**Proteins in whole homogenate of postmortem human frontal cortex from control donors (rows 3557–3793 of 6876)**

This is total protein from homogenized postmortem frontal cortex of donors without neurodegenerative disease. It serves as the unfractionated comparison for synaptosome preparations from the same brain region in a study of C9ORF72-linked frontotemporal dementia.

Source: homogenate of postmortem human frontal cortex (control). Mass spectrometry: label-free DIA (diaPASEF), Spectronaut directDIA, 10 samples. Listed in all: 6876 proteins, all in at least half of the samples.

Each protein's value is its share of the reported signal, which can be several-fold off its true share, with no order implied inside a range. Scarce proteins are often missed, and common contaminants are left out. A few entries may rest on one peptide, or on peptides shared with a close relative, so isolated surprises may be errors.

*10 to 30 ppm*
Gene name,Protein
A1BG,Alpha-1B-glycoprotein
ACAP2,"Arf-GAP with coiled-coil, ANK repeat and PH domain-containing protein 2"
ACTA1,"Actin, alpha skeletal muscle"
ACTL6A,Actin-like protein 6A
ADCYAP1R1,Pituitary adenylate cyclase-activating polypeptide type I receptor
ADGRB1,Adhesion G protein-coupled receptor B1
ADIRF,Adipogenesis regulatory factor
ADSL,Adenylosuccinate lyase
ADSS1,Adenylosuccinate synthetase isozyme 1
AIF1,Allograft inflammatory factor 1
AKR7A3,Aldo-keto reductase family 7 member A3
AKTIP,AKT-interacting protein
ALKBH5,RNA demethylase ALKBH5
ANGEL2,Protein angel homolog 2
AOAH,Acyloxyacyl hydrolase
ARFGAP3,ADP-ribosylation factor GTPase-activating protein 3
ARHGAP23,Rho GTPase-activating protein 23
ASCC1,Activating signal cointegrator 1 complex subunit 1
B3GLCT,"Beta-1,3-glucosyltransferase"
BABAM1,BRISC and BRCA1-A complex member 1
BCAR3,Breast cancer anti-estrogen resistance protein 3
BCAT2,"Branched-chain-amino-acid aminotransferase, mitochondrial"
BMERB1,bMERB domain-containing protein 1
BORCS5,BLOC-1-related complex subunit 5
BRI3BP,BRI3-binding protein
C2CD2,C2 domain-containing protein 2
C5,Complement C5
CA10,Carbonic anhydrase-related protein 10
CBX1,Chromobox protein homolog 1
CCDC91,Coiled-coil domain-containing protein 91
CDIPT,CDP-diacylglycerol--inositol 3-phosphatidyltransferase
CES1,Liver carboxylesterase 1
CHKB,Choline/ethanolamine kinase
CHTOP,Chromatin target of PRMT1 protein
CLDND1,Claudin domain-containing protein 1
CLIP3,CAP-Gly domain-containing linker protein 3
COL14A1,Collagen alpha-1(XIV) chain
COMMD7,COMM domain-containing protein 7
COMMD8,COMM domain-containing protein 8
COPG2,Coatomer subunit gamma-2
COQ5,"2-methoxy-6-polyprenyl-1,4-benzoquinol methylase, mitochondrial"
COX17,Cytochrome c oxidase copper chaperone
CPT1A,"Carnitine O-palmitoyltransferase 1, liver isoform"
CPVL,Probable serine carboxypeptidase CPVL
CRYGD,Gamma-crystallin D
CTSC,Dipeptidyl peptidase 1
CTSH,Pro-cathepsin H
CXADR,Coxsackievirus and adenovirus receptor
DAP,Death-associated protein 1
DAP3,Small ribosomal subunit protein mS29
DCC,Netrin receptor DCC
DDX19A,ATP-dependent RNA helicase DDX19A
DIABLO,Diablo IAP-binding mitochondrial protein
DMKN,Dermokine
DNASE2,Deoxyribonuclease-2-alpha
DPP9,Dipeptidyl peptidase 9
DYRK1A,Dual specificity tyrosine-phosphorylation-regulated kinase 1A
EFNB3,Ephrin-B3
EIPR1,EARP and GARP complex-interacting protein 1
ELP3,Elongator complex protein 3
ENY2,Transcription and mRNA export factor ENY2
ETFRF1,Electron transfer flavoprotein regulatory factor 1
FAAH,Fatty-acid amide hydrolase 1
FABP1,"Fatty acid-binding protein, liver"
FAM120C,Constitutive coactivator of PPAR-gamma-like protein 2
FBXO21,F-box only protein 21
FCER1G,High affinity immunoglobulin epsilon receptor subunit gamma
FER,Tyrosine-protein kinase Fer
FN1,Fibronectin
FXN,"Frataxin, mitochondrial"
GABRB2,Gamma-aminobutyric acid receptor subunit beta-2
GBA2,Non-lysosomal glucosylceramidase
GBP1,Guanylate-binding protein 1
GFOD1,Glucose-fructose oxidoreductase domain-containing protein 1
GRM4,Metabotropic glutamate receptor 4
GRM5,Metabotropic glutamate receptor 5
GSKIP,GSK3B-interacting protein
GTF2I,General transcription factor II-I
GYS1,"Glycogen [starch] synthase, muscle"
HEXA,Beta-hexosaminidase subunit alpha
HIKESHI,Protein Hikeshi
HMBS,Porphobilinogen deaminase
IDS,Iduronate 2-sulfatase
IGHV3-38,Probable non-functional immunoglobulin heavy variable 3-38
ILVBL,2-hydroxyacyl-CoA lyase 2
IMPACT,Protein IMPACT
ITGAV,Integrin alpha-V
JPH3,Junctophilin-3
KALRN,Kalirin
KCNAB1,Voltage-gated potassium channel subunit beta-1
KIAA0930,Uncharacterized protein KIAA0930
KIAA1191,Putative monooxygenase p33MONOX
KIF3B,Kinesin-like protein KIF3B
KRR1,KRR1 small subunit processome component homolog
LACTB2,Endoribonuclease LACTB2
LETM1,Mitochondrial proton/calcium exchanger protein
LGI2,Leucine-rich repeat LGI family member 2
LIPA,Lysosomal acid lipase/cholesteryl ester hydrolase
LRRC4B,Leucine-rich repeat-containing protein 4B
LSM14A,Protein LSM14 homolog A
LSM3,U6 snRNA-associated Sm-like protein LSm3
LUC7L,Putative RNA-binding protein Luc7-like 1
LYN,Tyrosine-protein kinase Lyn
MACO1,Macoilin
MAP3K4,Mitogen-activated protein kinase kinase kinase 4
MEF2C,Myocyte-specific enhancer factor 2C
MIB2,E3 ubiquitin-protein ligase MIB2
MIEF1,Mitochondrial dynamics protein MIEF1
MON1A,Vacuolar fusion protein MON1 homolog A
MPRIP,Myosin phosphatase Rho-interacting protein
MRC1,Macrophage mannose receptor 1
MRPL14,Large ribosomal subunit protein uL14m
MRPL18,Large ribosomal subunit protein uL18m
MRPL27,Large ribosomal subunit protein bL27m
MRPL3,Large ribosomal subunit protein uL3m
MRTFA,Myocardin-related transcription factor A
MTERF4,"Transcription termination factor 4, mitochondrial"
MTMR10,Myotubularin-related protein 10
MTMR6,"Phosphatidylinositol-3,5-bisphosphate 3-phosphatase MTMR6"
MTMR7,Phosphatidylinositol-3-phosphate phosphatase MTMR7
MTOR,Serine/threonine-protein kinase mTOR
MTREX,Exosome RNA helicase MTR4
NCBP1,Nuclear cap-binding protein subunit 1
NCCRP1,F-box only protein 50
NDUFB1,NADH dehydrogenase [ubiquinone] 1 beta subcomplex subunit 1
NF1,Neurofibromin
NFKB1,Nuclear factor NF-kappa-B p105 subunit
NOL3,Nucleolar protein 3
NRBP1,Nuclear receptor-binding protein
NUDCD1,NudC domain-containing protein 1
NUDT2,Bis(5'-nucleosyl)-tetraphosphatase [asymmetrical]
NXT2/NXT1,NTF2-related export protein 2
OGFOD1,Prolyl 3-hydroxylase OGFOD1
OGFRL1,Opioid growth factor receptor-like protein 1
OPLAH,5-oxoprolinase
OSBP2,Oxysterol-binding protein 2
OSBPL9,Oxysterol-binding protein-related protein 9
PANK4,4'-phosphopantetheine phosphatase
PARP3,Protein mono-ADP-ribosyltransferase PARP3
PDLIM2,PDZ and LIM domain protein 2
PDP1,"[Pyruvate dehydrogenase [acetyl-transferring]]-phosphatase 1, mitochondrial"
PGBD5,PiggyBac transposable element-derived protein 5
PHYHD1,Phytanoyl-CoA dioxygenase domain-containing protein 1
PIK3CB,"Phosphatidylinositol 4,5-bisphosphate 3-kinase catalytic subunit beta isoform"
PLA2G4B,Cytosolic phospholipase A2 beta
PLSCR4,Phospholipid scramblase 4
PLTP,Phospholipid transfer protein
POLDIP2,Polymerase delta-interacting protein 2
PPHLN1,Periphilin-1
PPM1K,Protein phosphatase Mn(2+)-dependent 1K
PPP4C,Serine/threonine-protein phosphatase 4 catalytic subunit
PPP6R2,Serine/threonine-protein phosphatase 6 regulatory subunit 2
PRDX4,Peroxiredoxin-4
PRKAG1,5'-AMP-activated protein kinase subunit gamma-1
PRKCI,Protein kinase C iota type
PRKG1,cGMP-dependent protein kinase 1
PRPF31,U4/U6 small nuclear ribonucleoprotein Prp31
PRRC2C,Protein PRRC2C
PSME3,Proteasome activator complex subunit 3
PTPRG,Receptor-type tyrosine-protein phosphatase gamma
PTPRN2,Receptor-type tyrosine-protein phosphatase N2
PTPRT,Receptor-type tyrosine-protein phosphatase T
PUS1,Pseudouridylate synthase 1 homolog
PYGL,"Glycogen phosphorylase, liver form"
RAB11FIP2,Rab11 family-interacting protein 2
RAB39B,Ras-related protein Rab-39B
RABL3,Rab-like protein 3
REEP6,Receptor expression-enhancing protein 6
REPS1,RalBP1-associated Eps domain-containing protein 1
RFTN1,Raftlin
RLBP1,Retinaldehyde-binding protein 1
RNASE4,Ribonuclease 4
ROCK1,Rho-associated protein kinase 1
RPA3,Replication protein A 14 kDa subunit
RPRD1A,Regulation of nuclear pre-mRNA domain-containing protein 1A
RRAS,Ras-related protein R-Ras
S100A4,Protein S100-A4
SCO1,"Protein SCO1 homolog, mitochondrial"
SDF2,Stromal cell-derived factor 2
SEC22A,Vesicle-trafficking protein SEC22a
SEC23IP,SEC23-interacting protein
SENP8,Sentrin-specific protease 8
SERPIND1,Heparin cofactor 2
SERPINI1,Neuroserpin
SF3B4,Splicing factor 3B subunit 4
SLC17A6,Vesicular glutamate transporter 2
SLC22A23,Solute carrier family 22 member 23
SLC7A14,Solute carrier family 7 member 14
SLC7A5,Large neutral amino acids transporter small subunit 1
SLC9A1,Sodium/hydrogen exchanger 1
SMARCA2,SWI/SNF-related matrix-associated actin-dependent regulator of chromatin subfamily A member 2
SNX11,Sorting nexin-11
SPECC1,Cytospin-B
SPIRE1,Protein spire homolog 1
SPP1,Osteopontin
SRR,Serine racemase
STAT5B,Signal transducer and activator of transcription 5B
STX5,Syntaxin-5
STX8,Syntaxin-8
SUGP2,SURP and G-patch domain-containing protein 2
SUMO1,Small ubiquitin-related modifier 1
SVBP,Small vasohibin-binding protein
SYNE1,Nesprin-1
TBC1D13,TBC1 domain family member 13
TBCK,TBC domain-containing protein kinase-like protein
TFRC,Transferrin receptor protein 1
TMEM106B,Transmembrane protein 106B
TMX4,Thioredoxin-related transmembrane protein 4
TPD52L1,Tumor protein D53
TRAPPC10,Trafficking protein particle complex subunit 10
TRAPPC11,Trafficking protein particle complex subunit 11
TRAPPC12,Trafficking protein particle complex subunit 12
TRAPPC8,Trafficking protein particle complex subunit 8
TRIO,Triple functional domain protein
TRMT11,tRNA (guanine(10)-N(2))-methyltransferase TRMT11
TTLL12,Tubulin--tyrosine ligase-like protein 12
UAP1L1,UDP-N-acetylhexosamine pyrophosphorylase-like protein 1
UBAP2L,Ubiquitin-associated protein 2-like
UGDH,UDP-glucose 6-dehydrogenase
UGGT2,UDP-glucose:glycoprotein glucosyltransferase 2
UNC13A,Protein unc-13 homolog A
URB1,Nucleolar pre-ribosomal-associated protein 1
USP10,Ubiquitin carboxyl-terminal hydrolase 10
USP15,Ubiquitin carboxyl-terminal hydrolase 15
USP3,Ubiquitin carboxyl-terminal hydrolase 3
UTRN,Utrophin
UVRAG,UV radiation resistance-associated gene protein
VPS28,Vacuolar protein sorting-associated protein 28 homolog
VPS39,Vam6/Vps39-like protein
WASHC2A,WASH complex subunit 2A
WASHC5,WASH complex subunit 5
WDR81,WD repeat-containing protein 81
WDR91,WD repeat-containing protein 91
WNK2,Serine/threonine-protein kinase WNK2
WSB2,WD repeat and SOCS box-containing protein 2
YARS2,"Tyrosine--tRNA ligase, mitochondrial"
ZDHHC17,Palmitoyltransferase ZDHHC17